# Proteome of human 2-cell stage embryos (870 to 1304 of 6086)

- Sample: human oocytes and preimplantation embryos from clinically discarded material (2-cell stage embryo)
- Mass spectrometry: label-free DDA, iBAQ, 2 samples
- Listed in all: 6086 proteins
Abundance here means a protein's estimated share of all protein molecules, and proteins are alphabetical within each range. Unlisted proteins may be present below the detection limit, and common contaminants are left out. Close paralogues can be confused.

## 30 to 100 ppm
- AAAS – Aladin
- ABCE1 – ATP-binding cassette sub-family E member 1
- ABHD14B – Putative protein-lysine deacylase ABHD14B
- ABHD16A – Phosphatidylserine lipase ABHD16A
- ABHD18 – Protein ABHD18
- ACAD11 – Acyl-CoA dehydrogenase family member 11
- ACADS – Short-chain specific acyl-CoA dehydrogenase, mitochondrial
- ACO1 – Cytoplasmic aconitate hydratase
- ACOX1 – Peroxisomal acyl-coenzyme A oxidase 1
- ACSL3 – Fatty acid CoA ligase Acsl3
- ACTR1A – Alpha-centractin
- ACTR1B – Beta-centractin
- ADPGK – ADP-dependent glucokinase
- AFG3L2 – Mitochondrial inner membrane m-AAA protease component AFG3L2
- AIMP1 – Aminoacyl tRNA synthase complex-interacting multifunctional protein 1
- AIP – AH receptor-interacting protein
- ALDH1A2 – Retinal dehydrogenase 2
- ALDH1B1 – Aldehyde dehydrogenase X, mitochondrial
- ALDH3A2 – Aldehyde dehydrogenase family 3 member A2
- ALG5 – Dolichyl-phosphate beta-glucosyltransferase
- AMACR – Alpha-methylacyl-CoA racemase
- ANP32A – Acidic leucine-rich nuclear phosphoprotein 32 family member A
- ANXA11 – Annexin A11
- AP1B1 – AP-1 complex subunit beta-1
- AP1G1 – AP-1 complex subunit gamma-1
- AP2B1 – AP-2 complex subunit beta
- APPL1 – DCC-interacting protein 13-alpha
- ARF6 – ADP-ribosylation factor 6
- ARHGAP17 – Rho GTPase-activating protein 17
- ARHGEF7 – Rho guanine nucleotide exchange factor 7
- ARIH1 – E3 ubiquitin-protein ligase ARIH1
- ARL1 – ADP-ribosylation factor-like protein 1
- ARL8B – ADP-ribosylation factor-like protein 8B
- ARMC1 – Armadillo repeat-containing protein 1
- ARMC10 – Armadillo repeat-containing protein 10
- ARMCX2 – Armadillo repeat-containing X-linked protein 2
- ARPC3 – Actin-related protein 2/3 complex subunit 3
- ARPC5 – Actin-related protein 2/3 complex subunit 5
- ARPC5L – Actin-related protein 2/3 complex subunit 5-like protein
- ARPP19 – cAMP-regulated phosphoprotein 19
- ASF1B – Histone chaperone ASF1B
- ATP1A1 – Sodium/potassium-transporting ATPase subunit alpha-1
- ATP2B1 – Plasma membrane calcium-transporting ATPase 1
- ATP2C1 – Calcium-transporting ATPase type 2C member 1
- ATP6V0D1 – V-type proton ATPase subunit d 1
- ATP6V1C1 – V-type proton ATPase subunit C 1
- ATP6V1D – V-type proton ATPase subunit D
- ATP6V1E1 – V-type proton ATPase subunit E 1
- ATP6V1H – V-type proton ATPase subunit H
- AVEN – Cell death regulator Aven
- B3GNT2 – N-acetyllactosaminide beta-1,3-N-acetylglucosaminyltransferase 2
- BAG6 – Large proline-rich protein BAG6
- BDH2 – Dehydrogenase/reductase SDR family member 6
- BET1 – BET1 homolog
- BLMH – Bleomycin hydrolase
- BUB3 – Mitotic checkpoint protein BUB3
- C11orf68 – UPF0696 protein C11orf68
- C3orf33 – Protein C3orf33
- CAPN2 – Calpain-2 catalytic subunit
- CASC3 – Protein CASC3
- CCDC124 – Coiled-coil domain-containing protein 124
- CD63 – CD63 antigen
- CDS2 – Phosphatidate cytidylyltransferase 2
- CGN – Cingulin
- CHCHD6 – MICOS complex subunit MIC25
- CHID1 – Chitinase domain-containing protein 1
- CHMP3 – Charged multivesicular body protein 3
- CHMP4B – Charged multivesicular body protein 4b
- CLPB – Mitochondrial disaggregase
- CLYBL – Citramalyl-CoA lyase, mitochondrial
- CNRIP1 – CB1 cannabinoid receptor-interacting protein 1
- COL11A1 – Collagen alpha-1(XI) chain
- COPG1 – Coatomer subunit gamma-1
- CPNE1 – Copine-1
- CRABP1 – Cellular retinoic acid-binding protein 1
- CRELD2 – Protein disulfide isomerase CRELD2
- CRKL – Crk-like protein
- CRMP1 – Dihydropyrimidinase-related protein 1
- CUL1 – Cullin-1
- CUTA – Protein CutA
- CYRIB – CYFIP-related Rac1 interactor B
- DARS1 – Aspartate--tRNA ligase, cytoplasmic
- DCK – Deoxycytidine kinase
- DCUN1D1 – DCN1-like protein 1
- DDX19B – ATP-dependent RNA helicase DDX19B
- DERA – Deoxyribose-phosphate aldolase
- DGUOK – Deoxyguanosine kinase, mitochondrial
- DHCR24 – Delta(24)-sterol reductase
- DHRS11 – Dehydrogenase/reductase SDR family member 11
- DIAPH1 – Protein diaphanous homolog 1
- DLGAP5 – Disks large-associated protein 5
- DNAJA2 – DnaJ homolog subfamily A member 2
- DNASE2 – Deoxyribonuclease-2-alpha
- DNLZ – DNL-type zinc finger protein
- DNPEP – Aspartyl aminopeptidase
- DPY30 – Protein dpy-30 homolog
- DPYSL2 – Dihydropyrimidinase-related protein 2
- DTD1 – D-aminoacyl-tRNA deacylase 1
- DUSP28 – Dual specificity phosphatase 28
- DUSP3 – Dual specificity protein phosphatase 3
- DYNC1LI1 – Cytoplasmic dynein 1 light intermediate chain 1
- EDF1 – Endothelial differentiation-related factor 1
- EEF1A2 – Elongation factor 1-alpha 2
- EIF2A – Eukaryotic translation initiation factor 2A
- EIF2S1 – Eukaryotic translation initiation factor 2 subunit 1
- EIF2S3/EIF2S3B – Eukaryotic translation initiation factor 2 subunit 3
- EIF3F – Eukaryotic translation initiation factor 3 subunit F
- EIF3K – Eukaryotic translation initiation factor 3 subunit K
- EIF3M – Eukaryotic translation initiation factor 3 subunit M
- EIF4E1B – Eukaryotic translation initiation factor 4E type 1B
- EML4 – Echinoderm microtubule-associated protein-like 4
- ENSA – Alpha-endosulfine
- EPB41L2 – Band 4.1-like protein 2
- ERLIN2 – Erlin-2
- ESRP1 – Epithelial splicing regulatory protein 1
- ETF1 – Eukaryotic peptide chain release factor subunit 1
- EXOC3L4 – Exocyst complex component 3-like protein 4
- FAM83B – Protein FAM83B
- FARSA – Phenylalanine--tRNA ligase alpha subunit
- FAT3 – Protocadherin Fat 3
- FBXO22 – F-box only protein 22
- FECH – Ferrochelatase, mitochondrial
- FHL3 – Four and a half LIM domains protein 3
- FLAD1 – FAD synthase
- FLNA – Filamin-A
- FLNB – Filamin-B
- FLVCR1 – Choline/ethanolamine transporter FLVCR1
- FLYWCH2 – FLYWCH family member 2
- FMC1 – Protein FMC1 homolog
- FUCA1 – Tissue alpha-L-fucosidase
- GARS1 – Glycine--tRNA ligase
- GBE1 – 1,4-alpha-glucan-branching enzyme
- GCHFR – GTP cyclohydrolase 1 feedback regulatory protein
- GET4 – Golgi to ER traffic protein 4 homolog
- GFM1 – Elongation factor G, mitochondrial
- GFPT1 – Glutamine--fructose-6-phosphate aminotransferase [isomerizing] 1
- GGH – Gamma-glutamyl hydrolase
- GLOD4 – Glyoxalase domain-containing protein 4
- GLRX5 – Glutaredoxin-related protein 5, mitochondrial
- GMFB – Glia maturation factor beta
- GNB1 – Guanine nucleotide-binding protein G(I)/G(S)/G(T) subunit beta-1
- GNPTG – N-acetylglucosamine-1-phosphotransferase subunit gamma
- GNS – N-acetylglucosamine-6-sulfatase
- GOLT1B – Vesicle transport protein GOT1B
- GPD2 – Glycerol-3-phosphate dehydrogenase, mitochondrial
- GRB2 – Growth factor receptor-bound protein 2
- GRIP1 – Glutamate receptor-interacting protein 1
- GSDME – Gasdermin-E
- GSPT1 – Eukaryotic peptide chain release factor GTP-binding subunit ERF3A
- GSPT2 – Eukaryotic peptide chain release factor GTP-binding subunit ERF3B
- GSTZ1 – Maleylacetoacetate isomerase
- GTPBP10 – GTP-binding protein 10
- GXYLT1 – Glucoside xylosyltransferase 1
- HACD3 – Very-long-chain (3R)-3-hydroxyacyl-CoA dehydratase 3
- HDHD3 – Haloacid dehalogenase-like hydrolase domain-containing protein 3
- HEXB – Beta-hexosaminidase subunit beta
- HINT2 – Adenosine 5'-monophosphoramidase HINT2
- HLA-A – HLA class I histocompatibility antigen, A alpha chain
- HMGB2 – High mobility group protein B2
- HNRNPA0 – Heterogeneous nuclear ribonucleoprotein A0
- HNRNPA2B1 – Heterogeneous nuclear ribonucleoproteins A2/B1
- HNRNPF – Heterogeneous nuclear ribonucleoprotein F
- HNRNPH1 – Heterogeneous nuclear ribonucleoprotein H
- HNRNPK – Heterogeneous nuclear ribonucleoprotein K
- HNRNPU – Heterogeneous nuclear ribonucleoprotein U
- HPF1 – Histone PARylation factor 1
- HSD17B12 – Very-long-chain 3-oxoacyl-CoA reductase
- HSF1 – Heat shock factor protein 1
- HSP90AB4P – Putative heat shock protein HSP 90-beta 4
- HTRA1 – Serine protease HTRA1
- IARS1 – Isoleucine--tRNA ligase, cytoplasmic
- IDH2 – Isocitrate dehydrogenase [NADP], mitochondrial
- IER3IP1 – Immediate early response 3-interacting protein 1
- IFT25 – Intraflagellar transport protein 25 homolog
- IGF2BP1 – Insulin-like growth factor 2 mRNA-binding protein 1
- IPO5 – Importin-5
- IPO7 – Importin-7
- IQSEC1 – IQ motif and SEC7 domain-containing protein 1
- JPT2 – Jupiter microtubule associated homolog 2
- KARS1 – Lysine--tRNA ligase
- KDM1B – Lysine-specific histone demethylase 2
- KGD4 – Alpha-ketoglutarate dehydrogenase component 4
- KIF13B – Kinesin-like protein KIF13B
- KIF14 – Kinesin-like protein KIF14
- KIF21A – Kinesin-like protein KIF21A
- KIF5B – Kinesin-1 heavy chain
- KPNA2 – Importin subunit alpha-1
- KPNA7 – Importin subunit alpha-8
- KTN1 – Kinectin
- LAMTOR1 – Ragulator complex protein LAMTOR1
- LAMTOR3 – Ragulator complex protein LAMTOR3
- LAP3 – Cytosol aminopeptidase
- LARS1 – Leucine--tRNA ligase, cytoplasmic
- LASP1 – LIM and SH3 domain protein 1
- LETM1 – Mitochondrial proton/calcium exchanger protein
- LETMD1 – LETM1 domain-containing protein 1
- LGALS8 – Galectin-8
- LONP1 – Lon protease homolog, mitochondrial
- LRCH2 – Leucine-rich repeat and calponin homology domain-containing protein 2
- MAP1LC3B/MAP1LC3B2 – Microtubule-associated protein 1 light chain 3 beta
- MAP4 – Microtubule-associated protein 4
- MAP7D2 – MAP7 domain-containing protein 2
- MAPK1 – Mitogen-activated protein kinase 1
- MARS1 – Methionine--tRNA ligase, cytoplasmic
- MAT2B – Methionine adenosyltransferase 2 subunit beta
- MDC1 – Mediator of DNA damage checkpoint protein 1
- MECR – Enoyl-[acyl-carrier-protein] reductase, mitochondrial
- MGST3 – Glutathione S-transferase 3, mitochondrial
- MLEC – Malectin
- MMUT – Methylmalonyl-CoA mutase, mitochondrial
- MPI – Mannose-6-phosphate isomerase
- MTR – Methionine synthase
- MTX2 – Metaxin-2
- MVD – Diphosphomevalonate decarboxylase
- MVK – Mevalonate kinase
- MYH10 – Myosin-10
- MYO6 – Unconventional myosin-VI
- NAA10 – N-alpha-acetyltransferase 10
- NAE1 – NEDD8-activating enzyme E1 regulatory subunit
- NAGK – N-acetyl-D-glucosamine kinase
- NAPG – Gamma-soluble NSF attachment protein
- NAPRT – Nicotinate phosphoribosyltransferase
- NARS1 – Asparagine--tRNA ligase, cytoplasmic
- NAXD – ATP-dependent (S)-NAD(P)H-hydrate dehydratase
- NCLN – BOS complex subunit NCLN
- NDUFA2 – NADH dehydrogenase [ubiquinone] 1 alpha subcomplex subunit 2
- NDUFS5 – NADH dehydrogenase [ubiquinone] iron-sulfur protein 5
- NFU1 – NFU1 iron-sulfur cluster scaffold homolog, mitochondrial
- NIPSNAP1 – Protein NipSnap homolog 1
- NIT2 – Omega-amidase NIT2
- NLGN2 – Neuroligin-2
- NLN – Neurolysin, mitochondrial
- NLRP14 – NACHT, LRR and PYD domains-containing protein 14
- NR2C2AP – Nuclear receptor 2C2-associated protein
- NSDHL – Sterol-4-alpha-carboxylate 3-dehydrogenase, decarboxylating
- NSUN4 – 5-cytosine rRNA methyltransferase NSUN4
- NTPCR – Cancer-related nucleoside-triphosphatase
- NUCKS1 – Nuclear ubiquitous casein and cyclin-dependent kinase substrate 1
- NUDCD3 – NudC domain-containing protein 3
- NUDT2 – Bis(5'-nucleosyl)-tetraphosphatase [asymmetrical]
- NUP133 – Nuclear pore complex protein Nup133
- NUP62 – Nuclear pore glycoprotein p62
- OARD1 – ADP-ribose glycohydrolase OARD1
- OCIAD1 – OCIA domain-containing protein 1
- OLA1 – Obg-like ATPase 1
- OS9 – Protein OS-9
- OSTF1 – Osteoclast-stimulating factor 1
- OTULIN – Ubiquitin thioesterase otulin
- OXSR1 – Serine/threonine-protein kinase OSR1
- PACSIN2 – Protein kinase C and casein kinase substrate in neurons protein 2
- PAIP1 – Polyadenylate-binding protein-interacting protein 1
- PAK1 – Serine/threonine-protein kinase PAK 1
- PAK2 – Serine/threonine-protein kinase PAK 2
- PAM16 – Mitochondrial import inner membrane translocase subunit TIM16
- PARVB – Beta-parvin
- PBXIP1 – Pre-B-cell leukemia transcription factor-interacting protein 1
- PCK2 – Phosphoenolpyruvate carboxykinase [GTP], mitochondrial
- PDHX – Pyruvate dehydrogenase protein X component, mitochondrial
- PDPR – Pyruvate dehydrogenase phosphatase regulatory subunit, mitochondrial
- PDXP – Chronophin
- PFDN1 – Prefoldin subunit 1
- PFDN2 – Prefoldin subunit 2
- PFDN5 – Prefoldin subunit 5
- PFDN6 – Prefoldin subunit 6
- PGLS – 6-phosphogluconolactonase
- PGM3 – Phosphoacetylglucosamine mutase
- PIP4P1 – Type 1 phosphatidylinositol 4,5-bisphosphate 4-phosphatase
- PMS1 – PMS1 protein homolog 1
- PODXL – Podocalyxin
- POLDIP2 – Polymerase delta-interacting protein 2
- POLDIP3 – Polymerase delta-interacting protein 3
- POLG2 – DNA polymerase subunit gamma-2
- POR – NADPH--cytochrome P450 reductase
- PPAT – Amidophosphoribosyltransferase
- PPM1B – Protein phosphatase 1B
- PPOX – Protoporphyrinogen oxidase
- PPP1R11 – E3 ubiquitin-protein ligase PPP1R11
- PPP2R2A – Serine/threonine-protein phosphatase 2A 55 kDa regulatory subunit B alpha isoform
- PPP4R1 – Serine/threonine-protein phosphatase 4 regulatory subunit 1
- PPP5C – Serine/threonine-protein phosphatase 5
- PRDX4 – Peroxiredoxin-4
- PRKAR1A – cAMP-dependent protein kinase type I-alpha regulatory subunit
- PRKD3 – Serine/threonine-protein kinase D3
- PRMT1 – Protein arginine N-methyltransferase 1
- PRMT5 – Protein arginine N-methyltransferase 5
- PRPSAP1 – Phosphoribosyl pyrophosphate synthase-associated protein 1
- PRPSAP2 – Phosphoribosyl pyrophosphate synthase-associated protein 2
- PSMA2 – Proteasome subunit alpha type-2
- PSMB1 – Proteasome subunit beta type-1
- PSMC3 – 26S proteasome regulatory subunit 6A
- PSMD14 – 26S proteasome non-ATPase regulatory subunit 14
- PTMA – Prothymosin alpha
- PTPN1 – Tyrosine-protein phosphatase non-receptor type 1
- PUS1 – Pseudouridylate synthase 1 homolog
- PYGB – Glycogen phosphorylase, brain form
- RAB10 – Ras-related protein Rab-10
- RAB14 – Ras-related protein Rab-14
- RAB27A – Ras-related protein Rab-27A
- RAB2B – Ras-related protein Rab-2B
- RAB3A – Ras-related protein Rab-3A
- RAB3D – Ras-related protein Rab-3D
- RAB4A – Ras-related protein Rab-4A
- RABAC1 – Prenylated Rab acceptor protein 1
- RAE1 – mRNA export factor RAE1
- RANGAP1 – Ran GTPase-activating protein 1
- RAP2C – Ras-related protein Rap-2c
- RARS1 – Arginine--tRNA ligase, cytoplasmic
- RBBP4 – Histone-binding protein RBBP4
- RBKS – Ribokinase
- RBM5 – RNA-binding protein 5
- RBM8A – RNA-binding protein 8A
- RBSN – Rabenosyn-5
- RCC2 – Protein RCC2
- RFC5 – Replication factor C subunit 5
- RNF7 – RING-box protein 2
- RNLS – Renalase
- RPL11 – Large ribosomal subunit protein uL5
- RPL13A/RPL13AP3 – Large ribosomal subunit protein uL13
- RPL17 – Large ribosomal subunit protein uL22
- RPL26 – Large ribosomal subunit protein uL24
- RPL28 – Large ribosomal subunit protein eL28
- RPL29 – Large ribosomal subunit protein eL29
- RPL3 – Large ribosomal subunit protein uL3
- RPL31 – Large ribosomal subunit protein eL31
- RPL34 – Large ribosomal subunit protein eL34
- RPL35A – Large ribosomal subunit protein eL33
- RPL36 – Large ribosomal subunit protein eL36
- RPL37A – Large ribosomal subunit protein eL43
- RPL38 – Large ribosomal subunit protein eL38
- RPL4 – Large ribosomal subunit protein uL4
- RPL9 – Large ribosomal subunit protein uL6
- RPS10/RPS10P5 – Small ribosomal subunit protein eS10
- RPS13 – Small ribosomal subunit protein uS15
- RPS16 – Small ribosomal subunit protein uS9
- RPS17 – Small ribosomal subunit protein eS17
- RPS2 – Small ribosomal subunit protein uS5
- RPS23 – Small ribosomal subunit protein uS12
- RPS4X – Small ribosomal subunit protein eS4, X isoform
- RRAGA – Ras-related GTP-binding protein A
- RRAGC – Ras-related GTP-binding protein C
- RTL8A/RTL8C/RTL8B – Retrotransposon Gag-like protein 8A
- RTN3 – Reticulon-3
- SCARB2 – Lysosome membrane protein 2
- SCP2 – Sterol carrier protein 2
- SEC13 – Protein SEC13 homolog
- SEC61B – Protein transport protein Sec61 subunit beta
- SEC61G – Protein transport protein Sec61 subunit gamma
- SECISBP2L – Selenocysteine insertion sequence-binding protein 2-like
- SENP8 – Sentrin-specific protease 8
- SEPHS2 – Selenide, water dikinase 2
- SEPTIN7 – Septin-7
- SH3BGRL3 – SH3 domain-binding glutamic acid-rich-like protein 3
- SH3GL2 – Endophilin-A1
- SH3GLB1 – Endophilin-B1
- SH3GLB2 – Endophilin-B2
- SIRT5 – NAD-dependent protein deacylase sirtuin-5, mitochondrial
- SKIC8 – Superkiller complex protein 8
- SLC25A11 – Mitochondrial 2-oxoglutarate/malate carrier protein
- SLC25A12 – Electrogenic aspartate/glutamate antiporter SLC25A12, mitochondrial
- SLC25A15 – Mitochondrial ornithine transporter 1
- SLC25A22 – Mitochondrial glutamate carrier 1
- SLC25A26 – Mitochondrial S-adenosylmethionine carrier protein
- SLC9A6 – Sodium/hydrogen exchanger 6
- SNRPD3 – Small nuclear ribonucleoprotein Sm D3
- SNRPE – Small nuclear ribonucleoprotein E
- SNRPF – Small nuclear ribonucleoprotein F
- SNRPG/SNRPGP15 – Small nuclear ribonucleoprotein G
- SNTB2 – Beta-2-syntrophin
- SNX30 – Sorting nexin-30
- SNX4 – Sorting nexin-4
- SNX5 – Sorting nexin-5
- SPCS1 – Signal peptidase complex subunit 1
- SPDL1 – Protein Spindly
- SRRM2 – Serine/arginine repetitive matrix protein 2
- SSR4 – Translocon-associated protein subunit delta
- STAMBP – STAM-binding protein
- STK11IP – Serine/threonine-protein kinase 11-interacting protein
- STK38L – Serine/threonine-protein kinase 38-like
- STMN1 – Stathmin
- STUB1 – E3 ubiquitin-protein ligase CHIP
- STX1B – Syntaxin-1B
- SUB1 – Activated RNA polymerase II transcriptional coactivator p15
- SUPT16H – FACT complex subunit SPT16
- SUPV3L1 – ATP-dependent RNA helicase SUPV3L1, mitochondrial
- SURF4 – Surfeit locus protein 4
- SYAP1 – Synapse-associated protein 1
- SYNCRIP – Heterogeneous nuclear ribonucleoprotein Q
- TARS1 – Threonine--tRNA ligase 1, cytoplasmic
- TATDN1 – Deoxyribonuclease TATDN1
- TBCE – Tubulin-specific chaperone E
- TFE3 – Transcription factor E3
- THEM6 – Protein THEM6
- TM9SF2 – Transmembrane 9 superfamily member 2
- TMED1 – Transmembrane emp24 domain-containing protein 1
- TMED10 – Transmembrane emp24 domain-containing protein 10
- TMED5 – Transmembrane emp24 domain-containing protein 5
- TMED8 – Protein TMED8
- TMED9 – Transmembrane emp24 domain-containing protein 9
- TMEM11 – Transmembrane protein 11, mitochondrial
- TMEM256 – Transmembrane protein 256
- TMEM41A – Transmembrane protein 41A
- TMEM43 – Transmembrane protein 43
- TNFAIP8 – Tumor necrosis factor alpha-induced protein 8
- TNPO1 – Transportin-1
- TOM1L1 – TOM1-like protein 1
- TPST2 – Protein-tyrosine sulfotransferase 2
- TRAF2 – TNF receptor-associated factor 2
- TRIM28 – Transcription intermediary factor 1-beta
- TSEN34 – tRNA-splicing endonuclease subunit Sen34
- TSG101 – Tumor susceptibility gene 101 protein
- TSNAX – Translin-associated protein X
- TSPYL2 – Testis-specific Y-encoded-like protein 2
- TUBA1C – Tubulin alpha-1C chain
- TUBB3 – Tubulin beta-3 chain
- TWF1 – Twinfilin-1
- UBA5 – Ubiquitin-like modifier-activating enzyme 5
- UBE2A – Ubiquitin-conjugating enzyme E2 A
- UBE2F – NEDD8-conjugating enzyme UBE2F
- UBE2G2 – Ubiquitin-conjugating enzyme E2 G2
- UBE2I – SUMO-conjugating enzyme UBC9
- UBE2Q1 – Ubiquitin-conjugating enzyme E2 Q1
- UBE2T – Ubiquitin-conjugating enzyme E2 T
- UQCRB – Cytochrome b-c1 complex subunit 7
- URI1 – Unconventional prefoldin RPB5 interactor 1
- USP47 – Ubiquitin carboxyl-terminal hydrolase 47
- UTP11 – Probable U3 small nucleolar RNA-associated protein 11
- UTP3 – Something about silencing protein 10
- VCL – Vinculin
- VPS33A – Vacuolar protein sorting-associated protein 33A
- XPO1 – Exportin-1
- YARS2 – Tyrosine--tRNA ligase, mitochondrial
- ZBTB11 – Zinc finger and BTB domain-containing protein 11
- ZBTB44 – Zinc finger and BTB domain-containing protein 44
- ZNF345 – Zinc finger protein 345
- ZNF771 – Zinc finger protein 771